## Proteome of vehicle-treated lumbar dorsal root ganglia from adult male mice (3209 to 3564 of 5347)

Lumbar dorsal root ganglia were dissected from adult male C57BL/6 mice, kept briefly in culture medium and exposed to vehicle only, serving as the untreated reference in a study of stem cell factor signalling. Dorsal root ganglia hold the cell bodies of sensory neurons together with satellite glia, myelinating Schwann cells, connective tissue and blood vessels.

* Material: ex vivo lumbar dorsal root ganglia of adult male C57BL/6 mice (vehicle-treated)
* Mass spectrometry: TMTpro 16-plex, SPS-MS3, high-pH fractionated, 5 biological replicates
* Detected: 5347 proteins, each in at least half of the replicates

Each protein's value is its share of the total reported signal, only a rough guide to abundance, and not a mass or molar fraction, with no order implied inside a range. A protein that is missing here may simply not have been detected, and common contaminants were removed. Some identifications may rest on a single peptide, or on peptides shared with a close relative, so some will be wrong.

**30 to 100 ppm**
* Aarsd1
* Abca3
* Abcb9
* Abhd11
* Abi1
* Acot11
* Adam9
* Adck1
* Adh1
* Ado
* Adprs
* Agpat1
* Agpat5
* Agrn
* Akr1b7
* Akr1e2
* Akr7a2
* Ankrd44
* Apoa2
* Arfgap1
* Arhgap26
* Arhgdib
* Arhgef6
* Armc6
* Armcx2
* Arpc4
* Arpp19
* Atg16l1
* Atg3
* Atpaf2
* Bche
* Bckdha
* Bclaf1
* Bles03
* Bri3bp
* Bub3
* Cacna2d2
* Calhm5
* Camsap2
* Carm1
* Carmil1
* Ccdc167
* Cdc42ep4
* Cdkn2aip
* Cers4
* Cgref1
* Chst2
* Cldn19
* Cnbp
* Cnot10
* Cnot9
* Coa6
* Cog1
* Commd7
* Commd8
* Comtd1
* Cops7a
* Cops8
* Cox6a1
* Cpne4
* Crabp2
* Crk
* Cryzl2
* Ctc1
* Cul4a
* Cyhr1
* Cyp39a1
* Cyp46a1
* Dapk3
* Dcaf8
* Dcun1d1
* Ddhd2
* Dgat1
* Dglucy
* Dmac2l
* Dnajc19
* Dpagt1
* Dpm3
* Dpp8
* Dynlt1
* Edf1
* Efr3a
* Egfr
* Eipr1
* Elovl5
* Enoph1
* Enpp4
* Entpd5
* Erg28
* Exog
* Fam3a
* Fam98a
* Farp1
* Fbxo7
* Fcsk
* Fez1
* Fhl3
* Fkbp15
* Fuca1
* Gad2
* Gadd45gip1
* Gfm2
* Gfra2
* Gkap1
* Glce
* Glmn
* Glt8d1
* Gmds
* Gng7
* Gnl1
* Gnpda2
* Gosr1
* Gsk3a
* Gstt2
* Hdgfl3
* Hdhd2
* Hdhd3
* Hebp2
* Hectd3
* Hmbs
* Hmox1
* Hspa13
* Igbp1
* Irgq
* Isg15
* Ist1
* Itch
* Itga2b
* Itga3
* Itprid2
* Jsrp1
* Kdm1a
* Kif1c
* Klc4
* Kxd1
* Lactb
* Lamtor1
* Larp7
* Lemd2
* Lims2
* Lmf2
* Lonp2
* Lrrn1
* Lsm14a
* Lsm14b
* Lsm2
* Lyn
* Man1b1
* Man2b2
* Mapk9
* Mcat
* Mcfd2
* Mcoln1
* Mcrip1
* Me3
* Mest
* Mff
* Micos13
* Mms19
* Mpzl1
* Mrpl13
* Mrpl16
* Mrpl22
* Mrpl3
* Mrpl4
* Mrpl45
* Mrpl48
* Mrpl58
* Mrps34
* mt-Nd3
* Mt2
* Mta1
* Mtmr1
* Mtpap
* Mtr
* Mtss1
* Mtx2
* Mvb12b
* Mvd
* Myg1
* Myh7
* Ncoa5
* Ndc1
* Ndufb9
* Nexn
* Ngfr
* Npepl1
* Nptxr
* Nrbp2
* Nt5m
* Ntrk2
* Nup214
* Nup88
* Oprk1
* Osbpl2
* P33monox
* P4ha2
* Pank4
* Paqr6
* Pdcd10
* Pdgfra
* Pdk2
* Pdzd11
* Pef1
* Pex16
* Pex2
* Pf4
* Pgls
* Pgm2
* Pgp
* Pik3r4
* Pin1
* Pip4p2
* Pirt
* Plcl1
* Plekhb1
* Pmm2
* Ppic
* Ppm1e
* Ppm1h
* Ppp2ca
* Ppp6r1
* Prcp
* Prpf31
* Prpf4
* Prpf40a
* Psmd14
* Ptdss1
* Q91WE4 – UPF0729 protein C18orf32 homolog
* Q9D7E4 – UPF0449 protein C19orf25 homolog
* Rab3d
* Rad21
* Ralb
* Rap2b
* Rbms3
* Rdh13
* Ret
* Rftn2
* Rhoc
* Ric8a
* Rint1
* Ripor1
* Rmnd5a
* Rnf157
* Rpap3
* Rpl22l1
* Rpl37a
* Rpp30
* Rps27l
* Rps28
* Rps6ka1
* Rsl1d1
* Rwdd1
* Sar1a
* Scn1b
* Scn4a
* Sdf2l1
* Sec16a
* Sec24a
* Sec61a2
* Serinc3
* Sestd1
* Sf3b6
* Sfxn1
* Sfxn4
* Sfxn5
* Sgsm1
* Sh3bgr
* Slc12a9
* Slc1a4
* Slc2a3
* Slc32a1
* Slc35a1
* Slc47a1
* Slc5a3
* Slc66a3
* Slc67a1
* Slc6a1
* Slc6a9
* Slc8a1
* Slc9a1
* Smg1
* Smoc2
* Smyd1
* Sncb
* Snf8
* Sorcs1
* Spcs3
* Srgap1
* Srsf7
* Stam
* Stard3
* Stat5b
* Stau2
* Ston1
* Stx16
* Surf1
* Surf4
* Synpo
* Synrg
* Tanc2
* Tbc1d13
* Tbc1d22a
* Tcf25
* Tdrd7
* Tgfa
* Thnsl1
* Thumpd3
* Tigar
* Timm9
* Tmem106b
* Tmem143
* Tmem19
* Tmem201
* Tmem230
* Tmem259
* Tmem40
* Tmem62
* Tmem63c
* Tmem97
* Tnpo3
* Tpmt
* Tppp
* Tpst1
* Tram1
* Trappc6b
* Trappc9
* Trarg1
* Trex1
* Trim72
* Tsc22d1
* Tst
* Ttc39c
* Ube2z
* Ubl7
* Ubr1
* Ubr2
* Ufm1
* Uqcc1
* Usp13
* Usp24
* Usp39
* Vamp4
* Vgf
* Vkorc1
* Vma21
* Wdr33
* Wdr81
* Xrn2
* Ythdc2
* Zfand2b
* Zfand6
* Zfp292
* Znf330
* Znrd2
* Zyg11b